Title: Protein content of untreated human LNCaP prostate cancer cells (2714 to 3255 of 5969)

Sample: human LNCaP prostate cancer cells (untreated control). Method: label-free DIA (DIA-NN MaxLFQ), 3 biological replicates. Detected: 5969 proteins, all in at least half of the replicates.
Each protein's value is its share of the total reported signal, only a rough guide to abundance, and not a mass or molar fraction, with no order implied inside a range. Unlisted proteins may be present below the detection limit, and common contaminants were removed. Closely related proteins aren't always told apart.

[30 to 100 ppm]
Gene,Protein name
AAGAB,Alpha- and gamma-adaptin-binding protein p34
AARS2,"Alanine--tRNA ligase, mitochondrial"
ABCB7,"Iron-sulfur clusters transporter ABCB7, mitochondrial"
ABCB8,Mitochondrial potassium channel ATP-binding subunit
ABHD5,1-acylglycerol-3-phosphate O-acyltransferase ABHD5
ACAD10,Acyl-CoA dehydrogenase family member 10
ACAD8,"Isobutyryl-CoA dehydrogenase, mitochondrial"
ACOX3,Peroxisomal acyl-coenzyme A oxidase 3
ACTR10,Actin-related protein 10
ADD3,Gamma-adducin
ADO,2-aminoethanethiol dioxygenase
AGL,Glycogen debranching enzyme
AGO2,Protein argonaute-2
AGPAT5,1-acyl-sn-glycerol-3-phosphate acyltransferase epsilon
AKAP13,A-kinase anchor protein 13
AKAP8L,A-kinase anchor protein 8-like
AKT1,RAC-alpha serine/threonine-protein kinase
ALG1,Chitobiosyldiphosphodolichol beta-mannosyltransferase
ALG13,UDP-N-acetylglucosamine transferase subunit ALG13
ALG5,Dolichyl-phosphate beta-glucosyltransferase
AMFR,E3 ubiquitin-protein ligase AMFR
ANAPC4,Anaphase-promoting complex subunit 4
ANKRD28,Serine/threonine-protein phosphatase 6 regulatory ankyrin repeat subunit A
ANLN,Anillin
ANP32E,Acidic leucine-rich nuclear phosphoprotein 32 family member E
APOBEC3B,DNA dC->dU-editing enzyme APOBEC-3B
APOOL,MICOS complex subunit MIC27
APP,Amyloid-beta precursor protein
ARAP1,"Arf-GAP with Rho-GAP domain, ANK repeat and PH domain-containing protein 1"
ARFGEF1,Brefeldin A-inhibited guanine nucleotide-exchange protein 1
ARHGAP17,Rho GTPase-activating protein 17
ARHGEF1,Rho guanine nucleotide exchange factor 1
ARL8A/ARL8B,ADP-ribosylation factor-like protein 8A
ARMT1,Damage-control phosphatase ARMT1
ARPC1B,Actin-related protein 2/3 complex subunit 1B
ARRB1,Beta-arrestin-1
ARVCF,Splicing regulator ARVCF
ASCC2,Activating signal cointegrator 1 complex subunit 2
ASH2L,Set1/Ash2 histone methyltransferase complex subunit ASH2
ASL,Argininosuccinate lyase
ATG4B,Cysteine protease ATG4B
ATL2,Atlastin-2
ATOX1,Copper transport protein ATOX1
ATP5F1EP2,"ATP synthase subunit epsilon-like protein, mitochondrial"
ATP6V1F,V-type proton ATPase subunit F
ATP6V1G1,V-type proton ATPase subunit G 1
ATXN3,Ataxin-3
AVL9,Late secretory pathway protein AVL9 homolog
B3GALT6,"Beta-1,3-galactosyltransferase 6"
B3GAT3,Galactosylgalactosylxylosylprotein 3-beta-glucuronosyltransferase 3
BAG5,BAG family molecular chaperone regulator 5
BAIAP2L1,BAR/IMD domain-containing adapter protein 2-like 1
BCKDHB,"2-oxoisovalerate dehydrogenase subunit beta, mitochondrial"
BCKDK,Branched-chain alpha-ketoacid dehydrogenase kinase
BIRC6,Dual E2 ubiquitin-conjugating enzyme/E3 ubiquitin-protein ligase BIRC6
CAMK2D,Calcium/calmodulin-dependent protein kinase type II subunit delta
CARM1,Histone-arginine methyltransferase CARM1
CASK,Peripheral plasma membrane protein CASK
CASP6,Caspase-6
CCDC86,Coiled-coil domain-containing protein 86
CCNK,Cyclin-K
CDC123,Translation initiation factor eIF2 assembly protein
CDC27,Cell division cycle protein 27 homolog
CDC34,Ubiquitin-conjugating enzyme E2 R1
CDC42BPA,Serine/threonine-protein kinase MRCK alpha
CDCP1,CUB domain-containing protein 1
CDK7,Cyclin-dependent kinase 7
CENPB,Major centromere autoantigen B
CHAF1B,Chromatin assembly factor 1 subunit B
CHD1L,Chromodomain-helicase-DNA-binding protein 1-like
CIAO2A,Cytosolic iron-sulfur assembly component 2A
CISD1,CDGSH iron-sulfur domain-containing protein 1
CLN5,Bis(monoacylglycero)phosphate synthase CLN5
CLP1,Polyribonucleotide 5'-hydroxyl-kinase Clp1
CLPTM1L,Lipid scramblase CLPTM1L
CLTB,Clathrin light chain B
CNN2,Calponin-2
CNOT7,CCR4-NOT transcription complex subunit 7
COG5,Conserved oligomeric Golgi complex subunit 5
COG6,Conserved oligomeric Golgi complex subunit 6
COG8,Conserved oligomeric Golgi complex subunit 8
COIL,Coilin
COMMD10,COMM domain-containing protein 10
COMMD2,COMM domain-containing protein 2
COQ3,"Ubiquinone biosynthesis O-methyltransferase, mitochondrial"
COTL1,Coactosin-like protein
COX20,"Cytochrome c oxidase assembly protein COX20, mitochondrial"
CRNKL1,Crooked neck-like protein 1
CRTAP,Cartilage-associated protein
CSNK2A2,Casein kinase II subunit alpha'
CTDP1,RNA polymerase II subunit A C-terminal domain phosphatase
CTSH,Pro-cathepsin H
DDAH2,Putative hydrolase DDAH2
DDX28,Probable ATP-dependent RNA helicase DDX28
DEGS1,Sphingolipid delta(4)-desaturase DES1
DERA,Deoxyribose-phosphate aldolase
DESI1,Desumoylating isopeptidase 1
DHRS7B,Dehydrogenase/reductase SDR family member 7B
DHX16,Pre-mRNA-splicing factor ATP-dependent RNA helicase DHX16
DHX37,Probable ATP-dependent RNA helicase DHX37
DIP2B,Disco-interacting protein 2 homolog B
DIP2C,Disco-interacting protein 2 homolog C
DLGAP5,Disks large-associated protein 5
DNAAF10,Dynein axonemal assembly factor 10
DNAJB12,DnaJ homolog subfamily B member 12
DNAJC1,DnaJ homolog subfamily C member 1
DNAJC13,DnaJ homolog subfamily C member 13
DNM1,Dynamin-1
DNTTIP2,Deoxynucleotidyltransferase terminal-interacting protein 2
DOLPP1,Dolichyldiphosphatase 1
DPF2,Zinc finger protein ubi-d4
DPP4,Dipeptidyl peptidase 4
DST,Dystonin
DUSP23,Dual specificity protein phosphatase 23
DYM,Dymeclin
DYNLL2,"Dynein light chain 2, cytoplasmic"
DYNLRB1,Dynein light chain roadblock-type 1
ECSIT,"Evolutionarily conserved signaling intermediate in Toll pathway, mitochondrial"
EFHD2,EF-hand domain-containing protein D2
EIF2AK4,eIF-2-alpha kinase GCN2
EIPR1,EARP and GARP complex-interacting protein 1
ELOC,Elongin-C
ENY2,Transcription and mRNA export factor ENY2
EPN1,Epsin-1
ERAL1,"GTPase Era, mitochondrial"
ERCC6L,DNA excision repair protein ERCC-6-like
ESF1,ESF1 homolog
ESRP1,Epithelial splicing regulatory protein 1
EXD2,Exonuclease 3'-5' domain-containing protein 2
EXOC2,Exocyst complex component 2
EXOC3,Exocyst complex component 3
EXOSC8,Exosome complex component RRP43
FAM169A,Soluble lamin-associated protein of 75 kDa
FAM177A1,Protein FAM177A1
FLAD1,FAD synthase
FLOT2,Flotillin-2
FOXA1,Hepatocyte nuclear factor 3-alpha
FRG1,Protein FRG1
FRYL,Protein furry homolog-like
FYCO1,FYVE and coiled-coil domain-containing protein 1
FYTTD1,UAP56-interacting factor
G6PC3,Glucose-6-phosphatase 3
GABPA,GA-binding protein alpha chain
GAK,Cyclin-G-associated kinase
GALNT3,Polypeptide N-acetylgalactosaminyltransferase 3
GATB,"Glutamyl-tRNA(Gln) amidotransferase subunit B, mitochondrial"
GCLC,Glutamate--cysteine ligase catalytic subunit
GDPD1,Lysophospholipase D GDPD1
GET4,Golgi to ER traffic protein 4 homolog
GGCX,Vitamin K-dependent gamma-carboxylase
GINS4,DNA replication complex GINS protein SLD5
GLMN,Glomulin
GLYR1,Cytokine-like nuclear factor N-PAC
GM2A,Ganglioside GM2 activator
GOLGA2,Golgin subfamily A member 2
GOLGA4,Golgin subfamily A member 4
GOLIM4,Golgi integral membrane protein 4
GOLM1,Golgi membrane protein 1
GOPC,Golgi-associated PDZ and coiled-coil motif-containing protein
GPHN,Gephyrin
GSK3A,Glycogen synthase kinase-3 alpha
GTF2H4,General transcription factor IIH subunit 4
GTF3C1,General transcription factor 3C polypeptide 1
GTF3C5,General transcription factor 3C polypeptide 5
H6PD,GDH/6PGL endoplasmic bifunctional protein
HDAC6,Protein deacetylase HDAC6
HECTD3,E3 ubiquitin-protein ligase HECTD3
HERC4,Probable E3 ubiquitin-protein ligase HERC4
HIP1R,Huntingtin-interacting protein 1-related protein
HIRIP3,HIRA-interacting protein 3
HOOK3,Protein Hook homolog 3
HPF1,Histone PARylation factor 1
HS1BP3,HCLS1-binding protein 3
HTRA2,"Serine protease HTRA2, mitochondrial"
IBA57,"Iron-sulfur cluster assembly factor IBA57, mitochondrial"
IFRD2,Interferon-related developmental regulator 2
IGBP1,Immunoglobulin-binding protein 1
IGFBP2,Insulin-like growth factor-binding protein 2
IMP4,U3 small nucleolar ribonucleoprotein protein IMP4
IMPA2,Inositol monophosphatase 2
INPP5F,Phosphatidylinositide phosphatase SAC2
INSR,Insulin receptor
INTS13,Integrator complex subunit 13
INTS4,Integrator complex subunit 4
IST1,IST1 homolog
ITGAV,Integrin alpha-V
ITPR3,"Inositol 1,4,5-trisphosphate-gated calcium channel ITPR3"
JPT2,Jupiter microtubule associated homolog 2
KCT2,Keratinocyte-associated transmembrane protein 2
KDM2A,Lysine-specific demethylase 2A
KIAA0319L,Dyslexia-associated protein KIAA0319-like protein
KIF2C,Kinesin-like protein KIF2C
KIF4A,Chromosome-associated kinesin KIF4A
KLC1,Kinesin light chain 1
KNTC1,Kinetochore-associated protein 1
KPNA3,Importin subunit alpha-4
KRI1,Protein KRI1 homolog
KYAT3,Kynurenine--oxoglutarate transaminase 3
LANCL2,LanC-like protein 2
LCLAT1,Lysocardiolipin acyltransferase 1
LCMT1,Leucine carboxyl methyltransferase 1
LCMT2,tRNA wybutosine-synthesizing protein 4
LEMD2,LEM domain-containing protein 2
LEMD3,Inner nuclear membrane protein Man1
LGMN,Legumain
LIMD1,LIM domain-containing protein 1
LIMS1,LIM and senescent cell antigen-like-containing domain protein 1
LIN7C,Protein lin-7 homolog C
LRRFIP2,Leucine-rich repeat flightless-interacting protein 2
LSM1,U6 snRNA-associated Sm-like protein LSm1
LZIC,Protein LZIC
MACF1,"Microtubule-actin cross-linking factor 1, isoforms 1/2/3/4/5"
MAGEA10,Melanoma-associated antigen 10
MAGEA4,Melanoma-associated antigen 4
MAN1B1,"Endoplasmic reticulum mannosyl-oligosaccharide 1,2-alpha-mannosidase"
MAN2B1,Lysosomal alpha-mannosidase
MAP2K4,Dual specificity mitogen-activated protein kinase kinase 4
MAPK14,Mitogen-activated protein kinase 14
MAPRE3,Microtubule-associated protein RP/EB family member 3
MARCKS,Myristoylated alanine-rich C-kinase substrate
MCTP2,Multiple C2 and transmembrane domain-containing protein 2
MECR,"Enoyl-[acyl-carrier-protein] reductase, mitochondrial"
MED23,Mediator of RNA polymerase II transcription subunit 23
MEPCE,7SK snRNA methylphosphate capping enzyme
METTL16,RNA N(6)-adenosine-methyltransferase METTL16
MFN1,Mitofusin-1
MGAT1,"Alpha-1,3-mannosyl-glycoprotein 2-beta-N-acetylglucosaminyltransferase"
MGAT2,"Alpha-1,6-mannosyl-glycoprotein 2-beta-N-acetylglucosaminyltransferase"
MICAL1,[F-actin]-monooxygenase MICAL1
MIEF1,Mitochondrial ribosome and complex I assembly factor AltMIEF1
MLH1,DNA mismatch repair protein Mlh1
MMAA,"Methylmalonic aciduria type A protein, mitochondrial"
MOB4,MOB-like protein phocein
MPV17L2,Mpv17-like protein 2
MRM3,"rRNA methyltransferase 3, mitochondrial"
MRPL20,Large ribosomal subunit protein bL20m
MRPL40,Large ribosomal subunit protein mL40
MRPL48,Large ribosomal subunit protein mL48
MRPS15,Small ribosomal subunit protein uS15m
MRPS18A,Large ribosomal subunit protein mL66
MRPS18B,Small ribosomal subunit protein mS40
MRPS26,Small ribosomal subunit protein mS26
MTCH1,Mitochondrial carrier homolog 1
MTHFS,5-formyltetrahydrofolate cyclo-ligase
MTMR6,"Phosphatidylinositol-3,5-bisphosphate 3-phosphatase MTMR6"
MTX3,Metaxin-3
MYCBP2,E3 ubiquitin-protein ligase MYCBP2
MYD88,Myeloid differentiation primary response protein MyD88
MYO1B,Unconventional myosin-Ib
NDC1,Nucleoporin NDC1
NDUFAF3,NADH dehydrogenase [ubiquinone] 1 alpha subcomplex assembly factor 3
NDUFB5,"NADH dehydrogenase [ubiquinone] 1 beta subcomplex subunit 5, mitochondrial"
NDUFS4,"NADH dehydrogenase [ubiquinone] iron-sulfur protein 4, mitochondrial"
NDUFS6,"NADH dehydrogenase [ubiquinone] iron-sulfur protein 6, mitochondrial"
NELFA,Negative elongation factor A
NELFB,Negative elongation factor B
NF1,Neurofibromin
NFIC,Nuclear factor 1 C-type
NFS1,Cysteine desulfurase
NFYB,Nuclear transcription factor Y subunit beta
NFYC,Nuclear transcription factor Y subunit gamma
NGLY1,Peptide-N(4)-(N-acetyl-beta-glucosaminyl)asparagine amidase
NHERF2,Na(+)/H(+) exchange regulatory cofactor NHE-RF2
NIFK,MKI67 FHA domain-interacting nucleolar phosphoprotein
NKRF,NF-kappa-B-repressing factor
NMD3,60S ribosomal export protein NMD3
NMNAT1,Nicotinamide/nicotinic acid mononucleotide adenylyltransferase 1
NOA1,Nitric oxide-associated protein 1
NOL11,Nucleolar protein 11
NOL7,U3 small nucleolar RNA-associated protein NOL7
NOP53,Ribosome biogenesis protein NOP53
NOSIP,Nitric oxide synthase-interacting protein
NPTN,Neuroplastin
NRBP1,Nuclear receptor-binding protein
NRP1,Neuropilin-1
NSUN5,28S rRNA (cytosine-C(5))-methyltransferase
NT5C3B,7-methylguanosine phosphate-specific 5'-nucleotidase
NUB1,NEDD8 ultimate buster 1
NUDT4,Diphosphoinositol polyphosphate phosphohydrolase 2
NUP35,Nucleoporin NUP35
OCLN,Occludin
ORMDL2/ORMDL1,ORM1-like protein 2
OTULIN,Ubiquitin thioesterase otulin
P4HA2,Prolyl 4-hydroxylase subunit alpha-2
PACS1,Phosphofurin acidic cluster sorting protein 1
PALLD,Palladin
PALS2,Protein PALS2
PANK3,Pantothenate kinase 3
PANK4,4'-phosphopantetheine phosphatase
PARG,Poly(ADP-ribose) glycohydrolase
PARN,Poly(A)-specific ribonuclease PARN
PCM1,Pericentriolar material 1 protein
PDCL,Phosducin-like protein
PDK1,"[Pyruvate dehydrogenase (acetyl-transferring)] kinase isozyme 1, mitochondrial"
PEA15,Astrocytic phosphoprotein PEA-15
PEX14,Peroxisomal membrane protein PEX14
PEX19,Peroxisomal biogenesis factor 19
PEX5,Peroxisomal targeting signal 1 receptor
PFDN5,Prefoldin subunit 5
PHKB,Phosphorylase b kinase regulatory subunit beta
PIEZO1,Piezo-type mechanosensitive ion channel component 1
PIGS,GPI-anchor transamidase component PIGS
PIGT,GPI-anchor transamidase component PIGT
PIH1D1,PIH1 domain-containing protein 1
PKN2,Serine/threonine-protein kinase N2
PLGRKT,Plasminogen receptor (KT)
PLPP1,Phospholipid phosphatase 1
PNPLA6,Patatin-like phospholipase domain-containing protein 6
PODXL,Podocalyxin
POGZ,Pogo transposable element with ZNF domain
POLA2,DNA polymerase alpha subunit B
POLD2,DNA polymerase delta subunit 2
POLE3,DNA polymerase epsilon subunit 3
POLR1B,DNA-directed RNA polymerase I subunit RPA2
POLR1F,DNA-directed RNA polymerase I subunit RPA43
POLR2A,DNA-directed RNA polymerase II subunit RPB1
POLR2H,"DNA-directed RNA polymerases I, II, and III subunit RPABC3"
POLR2I,DNA-directed RNA polymerase II subunit RPB9
POLR3C,DNA-directed RNA polymerase III subunit RPC3
PPAN,Suppressor of SWI4 1 homolog
PPFIA1,Liprin-alpha-1
PPFIA3/PPFIA2/PPFIA1,Liprin-alpha-3
PPFIBP1,Liprin-beta-1
PPFIBP2,Liprin-beta-2
PPIE,Peptidyl-prolyl cis-trans isomerase E
PPIG,Peptidyl-prolyl cis-trans isomerase G
PPM1B,Protein phosphatase 1B
PPP2R1B,Serine/threonine-protein phosphatase 2A 65 kDa regulatory subunit A beta isoform
PPP2R5E,Serine/threonine-protein phosphatase 2A 56 kDa regulatory subunit epsilon isoform
PPP4R1,Serine/threonine-protein phosphatase 4 regulatory subunit 1
PPP4R3A,Serine/threonine-protein phosphatase 4 regulatory subunit 3A
PQBP1,Polyglutamine-binding protein 1
PRKAG1,5'-AMP-activated protein kinase subunit gamma-1
PRKAR2B,cAMP-dependent protein kinase type II-beta regulatory subunit
PRKRA,Interferon-inducible double-stranded RNA-dependent protein kinase activator A
PRMT3,Protein arginine N-methyltransferase 3
PRORP,Mitochondrial ribonuclease P catalytic subunit
PRP4K,Serine/threonine-protein kinase PRP4 homolog
PRPF3,U4/U6 small nuclear ribonucleoprotein Prp3
PRPF38A,Pre-mRNA-splicing factor 38A
PRPF38B,Pre-mRNA-splicing factor 38B
PRRC2B,Protein PRRC2B
PSME3IP1,PSME3-interacting protein
PTCD1,"Pentatricopeptide repeat-containing protein 1, mitochondrial"
PTK2,Focal adhesion kinase 1
PTP4A2/PTP4A1,Protein tyrosine phosphatase type IVA 2
PTPMT1,Phosphatidylglycerophosphatase and protein-tyrosine phosphatase 1
PTPN6,Tyrosine-protein phosphatase non-receptor type 6
PTRHD1,Putative peptidyl-tRNA hydrolase PTRHD1
PXMP2,Peroxisomal membrane protein 2
Q6ZSR9,Uncharacterized protein FLJ45252
QSOX1,Sulfhydryl oxidase 1
QTRT2,Queuine tRNA-ribosyltransferase accessory subunit 2
RAB23,Ras-related protein Rab-23
RAB3A,Ras-related protein Rab-3A
RAB9A,Ras-related protein Rab-9A
RABAC1,Prenylated Rab acceptor protein 1
RACGAP1,Rac GTPase-activating protein 1
RALA,Ras-related protein Ral-A
RALGAPB,Ral GTPase-activating protein subunit beta
RANBP6,Ran-binding protein 6
RASA1,Ras GTPase-activating protein 1
RAVER1,Ribonucleoprotein PTB-binding 1
RBBP5,Retinoblastoma-binding protein 5
RBM15,RNA-binding protein 15
RBM42,RNA-binding protein 42
RBM5,RNA-binding protein 5
RCC1L,RCC1-like G exchanging factor-like protein
RCOR1,REST corepressor 1
RETSAT,"All-trans-retinol 13,14-reductase"
RHOA,Transforming protein RhoA
RHOG,Rho-related GTP-binding protein RhoG
RIC8A,Chaperone Ric-8A
RIOK3,Serine/threonine-protein kinase RIO3
RIOX2,Ribosomal oxygenase 2
RNASEH2A,Ribonuclease H2 subunit A
RNASEH2C,Ribonuclease H2 subunit C
RNF126,E3 ubiquitin-protein ligase RNF126
RNF20,E3 ubiquitin-protein ligase BRE1A
RPE,Ribulose-phosphate 3-epimerase
RPRD2,Regulation of nuclear pre-mRNA domain-containing protein 2
RPS19BP1,Active regulator of SIRT1
RPUSD2,Pseudouridylate synthase RPUSD2
RRAGC,Ras-related GTP-binding protein C
RRM2B,Ribonucleoside-diphosphate reductase subunit M2 B
RRP15,RRP15-like protein
RRP1B,Ribosomal RNA processing protein 1 homolog B
RSL24D1,Probable ribosome biogenesis protein RLP24
RTF1,RNA polymerase-associated protein RTF1 homolog
RTKN,Rhotekin
RTN1,Reticulon-1
RUFY1,RUN and FYVE domain-containing protein 1
S100P,Protein S100-P
SAR1B,Small COPII coat GTPase SAR1B
SARG,Specifically androgen-regulated gene protein
SCAF4,SR-related and CTD-associated factor 4
SCAMP2,Secretory carrier-associated membrane protein 2
SCD,Stearoyl-CoA desaturase
SCPEP1,Retinoid-inducible serine carboxypeptidase
SDC1,Syndecan-1
SEC11C,Signal peptidase complex catalytic subunit SEC11C
SEC24D,Protein transport protein Sec24D
SEMA3C,Semaphorin-3C
SENP3,Sentrin-specific protease 3
SFT2D3,Vesicle transport protein SFT2C
SGPL1,Sphingosine-1-phosphate lyase 1
SH3BGRL3,SH3 domain-binding glutamic acid-rich-like protein 3
SHC1,SHC-transforming protein 1
SHPK,Sedoheptulokinase
SIN3A,Paired amphipathic helix protein Sin3a
SKIC3,Superkiller complex protein 3
SLAIN2,SLAIN motif-containing protein 2
SLC12A7,Solute carrier family 12 member 7
SLC25A12,"Electrogenic aspartate/glutamate antiporter SLC25A12, mitochondrial"
SLC25A33,Solute carrier family 25 member 33
SLC25A40,Mitochondrial glutathione transporter SLC25A40
SLC27A4,Long-chain fatty acid transport protein 4
SLC2A1,"Solute carrier family 2, facilitated glucose transporter member 1"
SLC33A1,Acetyl-coenzyme A transporter 1
SLC39A14,Metal cation symporter ZIP14
SLC4A2,Anion exchange protein 2
SLC4A7,Sodium bicarbonate cotransporter 3
SMARCB1,SWI/SNF-related matrix-associated actin-dependent regulator of chromatin subfamily B member 1
SMARCE1,SWI/SNF-related matrix-associated actin-dependent regulator of chromatin subfamily E member 1
SMNDC1,Survival of motor neuron-related-splicing factor 30
SMPD1,Sphingomyelin phosphodiesterase
SMPD4,Sphingomyelin phosphodiesterase 4
SMPDL3B,Acid sphingomyelinase-like phosphodiesterase 3b
SMYD3,Histone-lysine N-methyltransferase SMYD3
SNAPIN,SNARE-associated protein Snapin
SNX17,Sorting nexin-17
SPAG5,Sperm-associated antigen 5
SPECC1L,Cytospin-A
SRC,Proto-oncogene tyrosine-protein kinase Src
SRPK1,SRSF protein kinase 1
SRXN1,Sulfiredoxin-1
ST14,Suppressor of tumorigenicity 14 protein
ST3GAL1,"CMP-N-acetylneuraminate-beta-galactosamide-alpha-2,3-sialyltransferase 1"
STAM,Signal transducing adapter molecule 1
STARD10,START domain-containing protein 10
STK24,Serine/threonine-protein kinase 24
STRIP1,Striatin-interacting protein 1
SUGT1,Protein SGT1 homolog
SURF1,Surfeit locus protein 1
SYMPK,Symplekin
SYNGR1,Synaptogyrin-1
TAP1,Antigen peptide transporter 1
TARS3,"Threonine--tRNA ligase 2, cytoplasmic"
TAX1BP3,Tax1-binding protein 3
TBC1D10A,TBC1 domain family member 10A
TBC1D5,TBC1 domain family member 5
TBCE,Tubulin-specific chaperone E
TBCEL,Tubulin-specific chaperone cofactor E-like protein
TBK1,Serine/threonine-protein kinase TBK1
TCF25,Ribosome quality control complex subunit TCF25
TCIRG1,V-type proton ATPase 116 kDa subunit a 3
TDP1,Tyrosyl-DNA phosphodiesterase 1
TERF2IP,Telomeric repeat-binding factor 2-interacting protein 1
TFIP11,Tuftelin-interacting protein 11
THNSL1,Threonine synthase-like 1
THOC5,THO complex subunit 5
THUMPD3,tRNA (guanine(6)-N(2))-methyltransferase THUMP3
TIGAR,"Fructose-2,6-bisphosphatase TIGAR"
TIMM21,Mitochondrial import inner membrane translocase subunit Tim21
TIMM22,Mitochondrial import inner membrane translocase subunit Tim22
TJP2,Tight junction protein 2
TLE5,TLE family member 5
TMA16,Translation machinery-associated protein 16
TMBIM6,Bax inhibitor 1
TMED2,Transmembrane emp24 domain-containing protein 2
TMEM147,BOS complex subunit TMEM147
TMEM168,Transmembrane protein 168
TMEM192,Transmembrane protein 192
TMEM230,Transmembrane protein 230
TMEM245,Transmembrane protein 245
TMEM38B,Trimeric intracellular cation channel type B
TMEM70,"Transmembrane protein 70, mitochondrial"
TMEM87A,Transmembrane protein 87A
TMF1,TATA element modulatory factor
TOE1,Target of EGR1 protein 1
TOMM5,Mitochondrial import receptor subunit TOM5 homolog
TOX4,TOX high mobility group box family member 4
TPMT,Thiopurine S-methyltransferase
TPX2,Targeting protein for Xklp2
TRAPPC1,Trafficking protein particle complex subunit 1
TRAPPC5,Trafficking protein particle complex subunit 5
TRMT1,tRNA (guanine(26)-N(2))-dimethyltransferase
TRMT2A,tRNA (uracil-5-)-methyltransferase homolog A
TRPM4,Transient receptor potential cation channel subfamily M member 4
TSEN34,tRNA-splicing endonuclease subunit Sen34
TSNAX,Translin-associated protein X
TTC27,Tetratricopeptide repeat protein 27
TTC39C,Tetratricopeptide repeat protein 39C
TTC4,Tetratricopeptide repeat protein 4
TUBB2A/TUBB2B,Tubulin beta-2A chain
TUBB3,Tubulin beta-3 chain
TUBGCP3,Gamma-tubulin complex component 3
TXNDC15,Thioredoxin domain-containing protein 15
TXNDC9,Thioredoxin domain-containing protein 9
UBA5,Ubiquitin-like modifier-activating enzyme 5
UBE2A,Ubiquitin-conjugating enzyme E2 A
UBE2C,Ubiquitin-conjugating enzyme E2 C
UBE4B,Ubiquitin conjugation factor E4 B
UBFD1,Ubiquitin domain-containing protein UBFD1
UBR1,E3 ubiquitin-protein ligase UBR1
UBXN4,UBX domain-containing protein 4
UNG,Uracil-DNA glycosylase
UPF2,Regulator of nonsense transcripts 2
URB1,Nucleolar pre-ribosomal-associated protein 1
URB2,Unhealthy ribosome biogenesis protein 2 homolog
URM1,Ubiquitin-related modifier 1
UTP20,Small subunit processome component 20 homolog
VPS13A,Intermembrane lipid transfer protein VPS13A
VPS16,Vacuolar protein sorting-associated protein 16 homolog
VPS18,Vacuolar protein sorting-associated protein 18 homolog
VPS36,Vacuolar protein-sorting-associated protein 36
VPS39,Vam6/Vps39-like protein
VPS45,Vacuolar protein sorting-associated protein 45
WASF2,Actin-binding protein WASF2
WDHD1,WD repeat and HMG-box DNA-binding protein 1
WDR13,WD repeat-containing protein 13
WDR43,WD repeat-containing protein 43
WDR44,WD repeat-containing protein 44
WDR6,tRNA (34-2'-O)-methyltransferase regulator WDR6
WDR70,WD repeat-containing protein 70
WRNIP1,ATPase WRNIP1
XAB2,Pre-mRNA-splicing factor SYF1
XPO6,Exportin-6
XRCC1,DNA repair protein XRCC1
YTHDC1,YTH domain-containing protein 1
YTHDF2,YTH domain-containing family protein 2
YTHDF3,YTH domain-containing family protein 3
YY1,Transcriptional repressor protein YY1
ZC3H11A,Zinc finger CCCH domain-containing protein 11A
ZC3H14,Zinc finger CCCH domain-containing protein 14
ZMIZ2/ZMIZ1,Zinc finger MIZ domain-containing protein 2
ZMYM2,Zinc finger MYM-type protein 2
ZMYM4,Zinc finger MYM-type protein 4
ZNF326,DBIRD complex subunit ZNF326
ZNHIT2,Zinc finger HIT domain-containing protein 2
ZNRD2,Protein ZNRD2
ZWILCH,Protein zwilch homolog